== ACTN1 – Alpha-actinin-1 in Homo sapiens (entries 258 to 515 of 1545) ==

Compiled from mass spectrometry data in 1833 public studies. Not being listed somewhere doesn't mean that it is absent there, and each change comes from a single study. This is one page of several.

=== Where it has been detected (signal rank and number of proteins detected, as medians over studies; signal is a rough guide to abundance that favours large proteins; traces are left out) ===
  breast — rank 77 of 2600 (5 studies, 60 to 140)
  thrombus — rank 64 of 1800 (2 studies, 15 to 110)
  triple-negative breast cancer cells — rank 73 of 2300 (1 study)
  colon mucosa — rank 94 of 3700 (4 studies, 18 to 200)
  CD3+ T cells — rank 86 of 3100 (1 study)
  PANC-1 cells — rank 110 of 5300 (9 studies, middle half 28 to 300)
  IMR-90 cells — rank 130 of 7500 (1 study)
  conventional CD4+ T cells — rank 85 of 3000 (1 study)
  HGEK-16 gingival keratinocytes (Homo sapiens with Aggregatibacter aphrophilus with Aggregatibacter actinomycetemcomitans) — rank 91 of 3300 (1 study)
  pancreatic β-like cell spheroids — rank 77 of 2400 (1 study)
  HCC827 cells — rank 110 of 4500 (2 studies, 61 to 150)
  iPSC-derived cardiomyocytes — rank 110 of 4600 (8 studies, middle half 47 to 180)
  adrenal gland — rank 130 of 6300 (3 studies, 99 to 140)
  glioblastoma tumor — rank 91 of 3100 (1 study)
  U-87 MG cells — rank 120 of 5200 (4 studies, 41 to 240)
  HGEK-16 gingival keratinocytes (Homo sapiens with Aggregatibacter aphrophilus) — rank 94 of 3300 (1 study)
  aortic endothelial cells — rank 130 of 6100 (2 studies, 61 to 200)
  fibroblastic foci — rank 74 of 2000 (2 studies, 61 to 86)
  bone marrow mesenchymal stem cells — rank 100 of 4000 (3 studies, 27 to 240)
  HT-1080 cells — rank 120 of 5000 (5 studies, 90 to 320)
  myospheres — rank 82 of 2500 (1 study)
  NB1 cells — rank 150 of 8300 (2 studies, 120 to 180)
  SKOV3-IP1 cells — rank 130 of 6300 (1 study)
  A549 cells — rank 130 of 6200 (33 studies, middle half 88 to 200)
  tumor — rank 130 of 6200 (1 study)
  enteroids — rank 130 of 6300 (1 study)
  pancreatic tumor epithelium — rank 95 of 3200 (1 study)
  stem cell-derived cerebral organoids — rank 130 of 5600 (1 study)
  mesenchymal stem cells — rank 120 of 4800 (4 studies, 9 to 890)
  pericytes — rank 140 of 6500 (1 study)
  SK-MEL-28 cells — rank 140 of 7000 (2 studies, 39 to 240)
  SK-OV-3 cells — rank 110 of 4400 (4 studies, 98 to 180)
  MDA-MB-468 cells — rank 130 of 5600 (5 studies, 69 to 240)
  BEAS-2B cells — rank 86 of 2500 (3 studies, 83 to 590)
  colorectal tumor — rank 110 of 4000 (5 studies, 17 to 370)
  mammary gland — rank 53 of 950 (1 study)
  cytotrophoblast progenitor cells — rank 93 of 2900 (1 study)
  UPMD2 cells — rank 97 of 3200 (1 study)
  trophoblast stem cells — rank 120 of 5200 (2 studies, 29 to 220)
  NB4 cells — rank 120 of 4900 (2 studies, 110 to 130)
  A549 cells (Homo sapiens with Severe acute respiratory syndrome coronavirus 2) — rank 110 of 4100 (4 studies, 29 to 300)
  bronchial epithelial cells — rank 110 of 3700 (3 studies, 18 to 260)
  stem cell-derived cardiomyocyte aggregates — rank 110 of 4000 (1 study)
  anus — rank 89 of 2600 (1 study)
  kidney tubules — rank 120 of 5000 (1 study)
  naive pluripotent stem cells — rank 120 of 4300 (1 study)
  vertebra — rank 130 of 5700 (1 study)
  AC16 cells — rank 140 of 6500 (2 studies, 65 to 220)
  hESC-derived organoids — rank 150 of 7200 (1 study)
  carotid artery — rank 62 of 1200 (2 studies, 53 to 72)
  CD34+ bone marrow cells — rank 120 of 4100 (1 study)
  gastric cancer cell lines — rank 160 of 7500 (1 study)
  SCC61 cells — rank 100 of 3300 (1 study)
  myotubes — rank 91 of 2500 (3 studies, 67 to 96)
  SCaBER cells — rank 130 of 5400 (1 study)
  LS180 cells — rank 190 of 11000 (1 study)
  brain endothelial cells — rank 170 of 8500 (1 study)
  SK-N-SH cells (Homo sapiens with West Nile virus) — rank 100 of 3200 (1 study)
  pancreatic stellate cells — rank 95 of 2600 (2 studies, 21 to 170)
  SK-N-SH cells (Homo sapiens with Japanese encephalitis virus) — rank 100 of 3200 (1 study)
  urinary bladder — rank 100 of 3100 (2 studies, 47 to 160)
  MDA-MB-435 cells — rank 84 of 2000 (1 study)
  seminal vesicle — rank 81 of 1800 (1 study)
  adrenal medulla — rank 94 of 2400 (1 study)
  SNU-423 cells — rank 160 of 6600 (1 study)
  PL-21 cells — rank 150 of 5700 (1 study)
  pancreatic stroma — rank 87 of 2000 (1 study)
  monocyte-derived macrophages — rank 120 of 3400 (11 studies, middle half 69 to 180)
  breast tumor — rank 110 of 3200 (9 studies, middle half 86 to 260)
  Calu-3 cells (Homo sapiens with Severe acute respiratory syndrome coronavirus 2) — rank 170 of 7400 (4 studies, 71 to 340)
  head and neck squamous cell carcinoma tumor — rank 190 of 9200 (1 study)
  intestinal epithelial cell monolayers — rank 150 of 5500 (1 study)
  carotid atherosclerotic plaque — rank 110 of 3000 (2 studies, 28 to 190)
  CD4+CCR6+ T cells — rank 140 of 5000 (1 study)
  SW480 cells — rank 160 of 6700 (8 studies, middle half 77 to 190)
  iPSC-derived microglia — rank 140 of 4800 (4 studies, 120 to 310)
  LPS141 cells — rank 160 of 6600 (1 study)
  QH cells — rank 120 of 3500 (1 study)
  visceral adipose tissue — rank 97 of 2300 (3 studies, 64 to 150)
  CD4+ T cells — rank 110 of 2700 (5 studies, 76 to 600)
  peripheral blood AML blasts — rank 150 of 5500 (1 study)
  subcutaneous adipose tissue — rank 110 of 3100 (4 studies, 96 to 320)
  neuroepithelial stem cells — rank 120 of 3200 (1 study)
  RKO cells — rank 160 of 5600 (8 studies, middle half 110 to 180)
  pluripotent stem cells — rank 160 of 5600 (1 study)
  SK-MEL-2 cells — rank 170 of 6600 (1 study)
  macrophages — rank 130 of 3600 (2 studies, 94 to 160)
  SK-N-SH cells — rank 120 of 3300 (1 study)
  epithelium overlying fibroblastic foci — rank 110 of 2500 (1 study)
  mural thrombus — rank 88 of 1700 (1 study)
  iPSC-derived retinal pigment epithelium — rank 180 of 7600 (1 study)
  coronary artery endothelial cells — rank 130 of 3900 (4 studies, 19 to 270)
  H4 cells — rank 150 of 5100 (1 study)
  aortic smooth muscle cells — rank 160 of 5300 (1 study)
  HFE cells — rank 88 of 1700 (1 study)
  HFFF2 cells (Homo sapiens with Human betaherpesvirus 5) — rank 180 of 6800 (1 study)
  circulating osteoprogenitor cells — rank 120 of 2900 (1 study)
  pancreatic ductal adenocarcinoma xenograft (Homo sapiens with Mus musculus) — rank 120 of 2800 (1 study)
  gingival crevicular fluid — rank 66 of 880 (1 study)
  cholangiocytes — rank 190 of 7500 (1 study)
  kidney tubulointerstitium — rank 180 of 6800 (1 study)
  SK-MEL-239 cells — rank 150 of 4700 (1 study)
  HSC-6 cells — rank 130 of 3200 (1 study)
  HaCaT cells (Homo sapiens with Human alphaherpesvirus 1) — rank 170 of 5800 (1 study)
  THP-1 cells — rank 150 of 4400 (20 studies, middle half 76 to 270)
  MD55A3 cells — rank 200 of 7700 (1 study)
  placenta — rank 92 of 1600 (3 studies, 61 to 230)
  bile duct — rank 120 of 2800 (2 studies, 67 to 180)
  lung — rank 130 of 3100 (11 studies, middle half 86 to 150)
  CHLA-266 cells — rank 120 of 2700 (1 study)
  Huh7 cells (Homo sapiens with SARS coronavirus) — rank 190 of 6500 (1 study)
  HPAC cells — rank 120 of 2400 (1 study)
  A2780 cells — rank 200 of 7300 (3 studies, 100 to 790)
  pelvis bone marrow — rank 170 of 5500 (1 study)
  H1688 cells — rank 110 of 2200 (1 study)
  osteosarcoma cells — rank 200 of 7100 (1 study)
  placental villi — rank 140 of 3200 (1 study)
  SW1463 cells — rank 220 of 8600 (1 study)
  intervertebral disc (Homo sapiens with Mycobacterium tuberculosis) — rank 89 of 1400 (1 study)
  THP-1 cells (Homo sapiens with Semliki Forest virus) — rank 170 of 4900 (1 study)
  HepG2 cells — rank 180 of 5800 (21 studies, middle half 140 to 470)
  epidermal keratinocytes — rank 130 of 2900 (3 studies, 99 to 1500)
  iPSC-derived cardiac cells — rank 200 of 6800 (1 study)
  PEO1 cells — rank 190 of 6300 (1 study)
  endothelial colony forming cells — rank 220 of 8300 (1 study)
  PL45 cells — rank 120 of 2500 (1 study)
  olfactory mucosa — rank 140 of 3300 (1 study)
  NCI-H838 cells — rank 140 of 3100 (1 study)
  MOLM-13 cells — rank 170 of 4800 (4 studies, 120 to 530)
  HCCLM3 cells — rank 190 of 5800 (1 study)
  A375 cells — rank 180 of 5600 (16 studies, middle half 140 to 310)
  nasal mucosa — rank 120 of 2400 (2 studies, 67 to 180)
  JHOC-5 cells — rank 210 of 6900 (2 studies, 190 to 220)
  placental villi (Homo sapiens with Zika virus) — rank 140 of 3200 (1 study)
  epithelial cells — rank 130 of 2900 (1 study)
  spleen — rank 140 of 3200 (1 study)
  abdominal aorta — rank 62 of 600 (1 study)
  vertebral bone marrow — rank 70 of 760 (1 study)
  Capan-2 cells — rank 150 of 3700 (2 studies, 120 to 190)
  colon — rank 150 of 3500 (10 studies, middle half 47 to 220)
  HPAF-II cells — rank 130 of 2700 (3 studies, 57 to 180)
  GP2d cells — rank 200 of 6200 (1 study)
  gastric tumor tissue — rank 100 of 1500 (1 study)
  KYSE-270 cells — rank 240 of 8300 (1 study)
  KM12L4a cells — rank 200 of 5600 (1 study)
  stem cell-derived islets — rank 180 of 4700 (1 study)
  COR-L24 cells — rank 240 of 8500 (1 study)
  ileum — rank 160 of 3500 (1 study)
  UM-UC-3 cells — rank 170 of 4100 (2 studies, 19 to 320)
  ABC-1 cells — rank 150 of 3300 (1 study)
  H226 cells — rank 150 of 3100 (1 study)
  cultured cancer cells — rank 240 of 8300 (1 study)
  BT-20 cells — rank 210 of 6000 (2 studies, 56 to 360)
  92-1 cells — rank 140 of 2900 (1 study)
  NCI-H23 cells — rank 210 of 6100 (2 studies, 170 to 250)
  iPS cells — rank 160 of 3400 (5 studies, 140 to 180)
  lymphoma cell lines — rank 260 of 9100 (1 study)
  A549-ACE2 cells (Homo sapiens with Severe acute respiratory syndrome-related coronavirus) — rank 200 of 5700 (1 study)
  lymph node perfusate — rank 100 of 1500 (1 study)
  SW620 cells — rank 190 of 5000 (6 studies, 75 to 400)
  synovial fibroblasts — rank 130 of 2200 (3 studies, 45 to 290)
  colon organoids — rank 160 of 3300 (3 studies, 100 to 320)
  induced pluripotent stem cells — rank 230 of 7000 (20 studies, middle half 170 to 490)
  A549-ACE2 cells (Homo sapiens with Severe acute respiratory syndrome coronavirus 2) — rank 210 of 5700 (3 studies, 140 to 290)
  MCF7-TR cells — rank 99 of 1300 (1 study)
  cardiac organoids — rank 200 of 5200 (2 studies, 170 to 240)
  SUIT-2.028 cells — rank 120 of 1700 (1 study)
  aortic valve — rank 170 of 3800 (1 study)
  liver metastasis — rank 240 of 7000 (1 study)
  bone marrow-derived mesenchymal stromal cells — rank 72 of 650 (1 study)
  KURAMOCHI cells — rank 200 of 5100 (1 study)
  C3A cells — rank 170 of 3400 (1 study)
  breast cell lines — rank 140 of 2300 (1 study)
  ovarian carcinoma — rank 190 of 4400 (1 study)
  interventricular septum — rank 210 of 5400 (1 study)
  vertebra bone marrow — rank 210 of 5400 (1 study)
  temporal lobe — rank 180 of 3800 (1 study)
  NALM-6 cells — rank 260 of 8100 (1 study)
  meninges — rank 150 of 2800 (2 studies, 59 to 240)
  LS1034 cells — rank 260 of 7900 (1 study)
  KBM-7 cells — rank 250 of 7500 (1 study)
  glomerulus — rank 120 of 1600 (6 studies, 87 to 440)
  ovarian clear cell carcinoma cells — rank 230 of 6100 (1 study)
  BE(2)-C cells — rank 220 of 5400 (2 studies, 190 to 240)
  iPSC-derived macrophages — rank 200 of 4500 (4 studies, 44 to 340)
  SEM cells — rank 260 of 8100 (1 study)
  skeletal muscle fibers — rank 140 of 2200 (7 studies, 50 to 1200)
  OE19 cells — rank 170 of 3200 (1 study)
  A549-ACE2 cells — rank 220 of 5700 (3 studies, 130 to 330)
  Caco-2 cells (Homo sapiens with Severe acute respiratory syndrome coronavirus 2) — rank 210 of 5100 (4 studies, 150 to 330)
  high-grade glioma — rank 170 of 3500 (2 studies, 150 to 190)
  CA1 region of hippocampus — rank 220 of 5300 (1 study)
  oral squamous cell carcinoma — rank 200 of 4600 (1 study)
  SF188 cells — rank 160 of 2800 (1 study)
  dermis — rank 130 of 1800 (2 studies, 45 to 210)
  U1 cells (Homo sapiens with Human immunodeficiency virus 1) — rank 240 of 6400 (1 study)
  gastric tumor tissue immune cells — rank 120 of 1600 (1 study)
  CaOV3 cells — rank 210 of 5000 (1 study)
  occipital cortex — rank 190 of 3800 (1 study)
  NT2 cells — rank 240 of 6100 (2 studies, 220 to 260)
  SK-N-BE(2) cells (Homo sapiens with Human alphaherpesvirus 3) — rank 230 of 5600 (1 study)
  breast lobules — rank 91 of 900 (1 study)
  cerebral cortex — rank 230 of 5500 (5 studies, 150 to 560)
  HLE-B3 cells — rank 210 of 4600 (1 study)
  SIG-M5 cells — rank 240 of 5800 (1 study)
  A549 cells (Homo sapiens with Influenza A virus) — rank 260 of 7100 (4 studies, 100 to 390)
  articular chondrocytes — rank 200 of 4000 (2 studies, 73 to 320)
  HSMM-C3 cells — rank 200 of 4100 (1 study)
  MIA PaCa-2 cells — rank 220 of 5100 (11 studies, middle half 100 to 350)
  Hep3B2.1-7 cells — rank 260 of 6600 (1 study)
  colorectal adenoma — rank 230 of 5200 (2 studies, 170 to 290)
  HK-2 cells — rank 220 of 4600 (2 studies, 140 to 290)
  microglia — rank 270 of 7200 (1 study)
  CuFi-5 cells — rank 200 of 3700 (1 study)
  brown adipocytes — rank 180 of 3100 (1 study)
  dorsolateral prefrontal cortex — rank 170 of 2800 (1 study)
  cancer cell lines — rank 270 of 6900 (2 studies, 160 to 380)
  SKM-1 cells — rank 250 of 6000 (1 study)
  UT-7 cells — rank 250 of 5900 (1 study)
  HEL92.1.7 cells — rank 250 of 5800 (1 study)
  sonicate fluid — rank 140 of 1900 (2 studies, 120 to 170)
  liver microtissues — rank 120 of 1300 (1 study)
  bone marrow leukemic blasts — rank 150 of 2200 (1 study)
  HaCaT cells — rank 150 of 2200 (10 studies, middle half 120 to 240)
  brain — rank 200 of 3800 (7 studies, 70 to 290)
  arterial media — rank 85 of 670 (1 study)
  MCF7 cells — rank 210 of 4100 (38 studies, middle half 140 to 480)
  LM3 cells — rank 240 of 5300 (1 study)
  intracranial artery — rank 69 of 420 (1 study)
  kidney cortex — rank 260 of 6200 (1 study)
  Huh1 cells — rank 260 of 5900 (2 studies, 150 to 370)
  C-33 A cells — rank 120 of 1400 (1 study)
  HMEC-1 cells — rank 200 of 3300 (1 study)
  meningioma — rank 140 of 1600 (2 studies, 110 to 170)
  OVCAR-3 cells — rank 290 of 7300 (3 studies, 100 to 320)
  MFM223 and MDA-MB-231 cells — rank 290 of 6900 (1 study)
  OCI-AML5 cells — rank 270 of 5900 (1 study)
  MCF10A cells — rank 200 of 3400 (11 studies, middle half 85 to 310)
  RD cells — rank 310 of 7700 (2 studies, 130 to 490)
  iPSC-derived cortical neurons — rank 260 of 5500 (2 studies, 250 to 270)
  monocytes (Homo sapiens with Zika virus) — rank 190 of 2800 (1 study)
  frontal cortex — rank 210 of 3500 (6 studies, 75 to 370)
  skull — rank 230 of 4200 (2 studies, 180 to 280)
  glioblastoma — rank 210 of 3400 (8 studies, middle half 44 to 310)
  Calu-3 cells — rank 310 of 7400 (2 studies, 270 to 350)
  KM12C cells — rank 300 of 6800 (1 study)
  articular cartilage — rank 220 of 3800 (2 studies, 160 to 290)
  middle temporal gyrus — rank 210 of 3200 (1 study)
  peripheral blood leukocytes — rank 230 of 4100 (1 study)
  induced regulatory T cells — rank 220 of 3500 (1 study)
  HCT116 cells — rank 270 of 5400 (31 studies, middle half 210 to 540)
  pheochromocytoma cells — rank 220 of 3600 (1 study)
  KG-1a cells — rank 290 of 6000 (1 study)
  pancreatic duct-like organoids — rank 270 of 5200 (2 studies, 220 to 320)
  tumor-associated macrophages — rank 260 of 4700 (2 studies, 130 to 380)
  Ishikawa cells — rank 280 of 5400 (2 studies, 240 to 310)
  decidua — rank 160 of 1900 (1 study)
  heart left ventricle — rank 240 of 4000 (4 studies, 130 to 1100)